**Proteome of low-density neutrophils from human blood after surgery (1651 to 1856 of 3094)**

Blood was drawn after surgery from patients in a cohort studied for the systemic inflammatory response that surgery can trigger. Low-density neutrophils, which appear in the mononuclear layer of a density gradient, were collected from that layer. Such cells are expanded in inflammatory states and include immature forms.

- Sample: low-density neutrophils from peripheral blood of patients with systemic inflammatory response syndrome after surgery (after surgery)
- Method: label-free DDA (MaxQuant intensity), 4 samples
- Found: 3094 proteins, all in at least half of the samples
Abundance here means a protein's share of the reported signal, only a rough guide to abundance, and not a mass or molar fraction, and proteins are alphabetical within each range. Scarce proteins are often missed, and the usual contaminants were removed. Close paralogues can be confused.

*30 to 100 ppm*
symbol,protein_name
ACBD3,Golgi resident protein GCP60
AGFG1,Arf-GAP domain and FG repeat-containing protein 1
ALOX15,Polyunsaturated fatty acid lipoxygenase ALOX15
AP3M1,AP-3 complex subunit mu-1
ARHGAP30,Rho GTPase-activating protein 30
BZW2,eIF5-mimic protein 1
CALCOCO2,Calcium-binding and coiled-coil domain-containing protein 2
CBR1,Carbonyl reductase [NADPH] 1
CLEC5A,C-type lectin domain family 5 member A
COPS5,COP9 signalosome complex subunit 5
DOP1B,Protein DOP1B
ENPP4,Bis(5'-adenosyl)-triphosphatase ENPP4
EPS15,Epidermal growth factor receptor substrate 15
GALK2,N-acetylgalactosamine kinase
IDE,Insulin-degrading enzyme
IKBKG,NF-kappa-B essential modulator
INTS3,Integrator complex subunit 3
KPNA4,Importin subunit alpha-3
LIG3,DNA ligase 3
MACF1,"Microtubule-actin cross-linking factor 1, isoforms 1/2/3/4/5"
MAPRE2,Microtubule-associated protein RP/EB family member 2
MEFV,Pyrin
MICU2,"Calcium uptake protein 2, mitochondrial"
NDUFA9,"NADH dehydrogenase [ubiquinone] 1 alpha subcomplex subunit 9, mitochondrial"
NIT1,Deaminated glutathione amidase
NMT1,Glycylpeptide N-tetradecanoyltransferase 1
NUDT2,Bis(5'-nucleosyl)-tetraphosphatase [asymmetrical]
PFDN2,Prefoldin subunit 2
PPP5C,Serine/threonine-protein phosphatase 5
PRPF4,U4/U6 small nuclear ribonucleoprotein Prp4
PSMD5,26S proteasome non-ATPase regulatory subunit 5
PSMD9,26S proteasome non-ATPase regulatory subunit 9
QKI,KH domain-containing RNA-binding protein QKI
RAP1GAP2,Rap1 GTPase-activating protein 2
RBBP7,Histone-binding protein RBBP7
RBM14,RNA-binding protein 14
SLC15A4,Solute carrier family 15 member 4
SMARCB1,SWI/SNF-related matrix-associated actin-dependent regulator of chromatin subfamily B member 1
SNX18,Sorting nexin-18
SP100,Nuclear autoantigen Sp-100
STIM1,Stromal interaction molecule 1
STOML2,"Stomatin-like protein 2, mitochondrial"
STXBP5,Syntaxin-binding protein 5
TANK,TRAF family member-associated NF-kappa-B activator
TBXAS1,Thromboxane-A synthase
TFG,Protein TFG
TOMM70,Mitochondrial import receptor subunit TOM70
TOR1A,Torsin-1A
TP53RK,EKC/KEOPS complex subunit TP53RK
TRAPPC8,Trafficking protein particle complex subunit 8
TRIP12,E3 ubiquitin-protein ligase TRIP12
VPS37B,Vacuolar protein sorting-associated protein 37B

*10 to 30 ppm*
gene,name
ACP1,Low molecular weight phosphotyrosine protein phosphatase
ADPGK,ADP-dependent glucokinase
ADPRS,ADP-ribosylhydrolase ARH3
AGO1/AGO3/AGO4,Protein argonaute-1
ARF4,ADP-ribosylation factor 4
ATE1,Arginyl-tRNA--protein transferase 1
ATP1B3,Sodium/potassium-transporting ATPase subunit beta-3
ATP2B4/ATP2B1,Plasma membrane calcium-transporting ATPase 4
BABAM2,BRISC and BRCA1-A complex member 2
BAG6,Large proline-rich protein BAG6
BAZ1A,Bromodomain adjacent to zinc finger domain protein 1A
BCL7C/BCL7B,B-cell CLL/lymphoma 7 protein family member C
BLOC1S1,Biogenesis of lysosome-related organelles complex 1 subunit 1
BRK1,Protein BRICK1
BTAF1,TATA-binding protein-associated factor 172
BTF3,Transcription factor BTF3
BTF3L4,Transcription factor BTF3 homolog 4
C11orf54,Ester hydrolase C11orf54
CA4,Carbonic anhydrase 4
CCDC22,Coiled-coil domain-containing protein 22
CDC5L,Cell division cycle 5-like protein
CDKN2AIP,CDKN2A-interacting protein
CERT1,Ceramide transfer protein
CES1,Liver carboxylesterase 1
CLEC16A,Protein CLEC16A
CMIP,C-Maf-inducing protein
COMMD3,COMM domain-containing protein 3
COPS3,COP9 signalosome complex subunit 3
COPZ1,Coatomer subunit zeta-1
CPOX,"Oxygen-dependent coproporphyrinogen-III oxidase, mitochondrial"
CSDE1,Cold shock domain-containing protein E1
CSNK2A2,Casein kinase II subunit alpha'
CTPS1,CTP synthase 1
CUL1,Cullin-1
CUL3,Cullin-3
CWC22,Pre-mRNA-splicing factor CWC22 homolog
CYBRD1,Plasma membrane ascorbate-dependent reductase CYBRD1
CYCS,Cytochrome c
CYP51A1,Lanosterol 14-alpha demethylase
DARS2,"Aspartate--tRNA ligase, mitochondrial"
DCK,Deoxycytidine kinase
DDAH2,Putative hydrolase DDAH2
DDRGK1,DDRGK domain-containing protein 1
DDX21,Nucleolar RNA helicase 2
DGKA,Diacylglycerol kinase alpha
DIABLO,Diablo IAP-binding mitochondrial protein
DNMT1,DNA (cytosine-5)-methyltransferase 1
DNPH1,5-hydroxymethyl-dUMP N-hydrolase
DPY30,Protein dpy-30 homolog
ECHDC1,Ethylmalonyl-CoA decarboxylase
EMB,Embigin
ENOPH1,Enolase-phosphatase E1
ERLIN1,Erlin-1
FCAR,Immunoglobulin alpha Fc receptor
FLNB,Filamin-B
FUCA2,Plasma alpha-L-fucosidase
FXR2,RNA-binding protein FXR2
GALNS,N-acetylgalactosamine-6-sulfatase
GID8,Glucose-induced degradation protein 8 homolog
GIMAP4,GTPase IMAP family member 4
GMDS,"GDP-mannose 4,6 dehydratase"
GMFB,Glia maturation factor beta
GNG10/DNAJC25,Guanine nucleotide-binding protein G(I)/G(S)/G(O) subunit gamma-10
GNL1,Guanine nucleotide-binding protein-like 1
GSK3A,Glycogen synthase kinase-3 alpha
GSTM2,Glutathione S-transferase Mu 2
GZMA,Granzyme A
HDGFL2,Hepatoma-derived growth factor-related protein 2
HOOK3,Protein Hook homolog 3
HSPH1,Heat shock protein 105 kDa
IARS2,"Isoleucine--tRNA ligase, mitochondrial"
INTS2,Integrator complex subunit 2
KIF11,Kinesin-like protein KIF11
LILRA3,Leukocyte immunoglobulin-like receptor subfamily A member 3
LPCAT1,Lysophosphatidylcholine acyltransferase 1
LSM3,U6 snRNA-associated Sm-like protein LSm3
LST1,Leukocyte-specific transcript 1 protein
MESD,LRP chaperone MESD
MIA2,Melanoma inhibitory activity protein 2
MPDU1,Mannose-P-dolichol utilization defect 1 protein
MRE11,Double-strand break repair protein MRE11
MS4A3,Membrane-spanning 4-domains subfamily A member 3
MYO5A,Unconventional myosin-Va
MYO9B,Unconventional myosin-IXb
NAXE,NAD(P)H-hydrate epimerase
NCSTN,Nicastrin
NDUFA5,NADH dehydrogenase [ubiquinone] 1 alpha subcomplex subunit 5
NIN,Ninein
NPLOC4,Nuclear protein localization protein 4 homolog
NT5DC1,5'-nucleotidase domain-containing protein 1
NUP155,Nuclear pore complex protein Nup155
NUP205,Nuclear pore complex protein Nup205
OGA,Protein O-GlcNAcase
OSCAR,Osteoclast-associated immunoglobulin-like receptor
PARP4,Protein mono-ADP-ribosyltransferase PARP4
PCDH15,Protocadherin-15
PDIA5,Protein disulfide-isomerase A5
PDPK1/PDPK2P,3-phosphoinositide-dependent protein kinase 1
PDS5A,Sister chromatid cohesion protein PDS5 homolog A
PDXDC1/PDXDC2P,Pyridoxal-dependent decarboxylase domain-containing protein 1
PECAM1,Platelet endothelial cell adhesion molecule
PFDN4,Prefoldin subunit 4
PFKFB2,"6-phosphofructo-2-kinase/fructose-2,6-bisphosphatase 2"
PICALM,Phosphatidylinositol-binding clathrin assembly protein
PIGU,GPI-anchor transamidase component PIGU
POLR2A,DNA-directed RNA polymerase II subunit RPB1
POR,NADPH--cytochrome P450 reductase
PPCS,Phosphopantothenate--cysteine ligase
PPIL3,Peptidyl-prolyl cis-trans isomerase-like 3
PPP6R1,Serine/threonine-protein phosphatase 6 regulatory subunit 1
PSMD8,26S proteasome non-ATPase regulatory subunit 8
RABL6,Rab-like protein 6
RANBP3,Ran-binding protein 3
RFC4,Replication factor C subunit 4
SAMM50,Sorting and assembly machinery component 50 homolog
SEH1L,Nucleoporin SEH1
SF3A2,Splicing factor 3A subunit 2
SF3B4,Splicing factor 3B subunit 4
SH3GLB2,Endophilin-B2
SLC25A10,Mitochondrial dicarboxylate carrier
SLC2A5,"Solute carrier family 2, facilitated glucose transporter member 5"
SLC44A1,Choline transporter-like protein 1
SNRPC,U1 small nuclear ribonucleoprotein C
SNU13,NHP2-like protein 1
SRPK1,SRSF protein kinase 1
SRRM1,Serine/arginine repetitive matrix protein 1
STAT5A,Signal transducer and activator of transcription 5A
STK24,Serine/threonine-protein kinase 24
STRN,Striatin
SUMF2,Inactive C-alpha-formylglycine-generating enzyme 2
SUPT5H,Transcription elongation factor SPT5
SVIP,Small VCP/p97-interacting protein
SYNE2,Nesprin-2
TBC1D5,TBC1 domain family member 5
THOC2,THO complex subunit 2
TIMP2,Metalloproteinase inhibitor 2
TRA2A,Transformer-2 protein homolog alpha
TRAF3IP3,TRAF3-interacting JNK-activating modulator
TSPO,Translocator protein
TTC38,Tetratricopeptide repeat protein 38
TUBB6,Tubulin beta-6 chain
TUBG1/TUBG2,Tubulin gamma-1 chain
TUBGCP3,Gamma-tubulin complex component 3
U2SURP,U2 snRNP-associated SURP motif-containing protein
UNC45A,Protein unc-45 homolog A
USP47,Ubiquitin carboxyl-terminal hydrolase 47
VAPA,Vesicle-associated membrane protein-associated protein A
VPS18,Vacuolar protein sorting-associated protein 18 homolog
WASH3P/WASH2P/WASHC1,Putative WAS protein family homolog 3
WASHC5,WASH complex subunit 5
WBP11,WW domain-binding protein 11
WDR26,WD repeat-containing protein 26
WNK1,Serine/threonine-protein kinase WNK1
ZMPSTE24,CAAX prenyl protease 1 homolog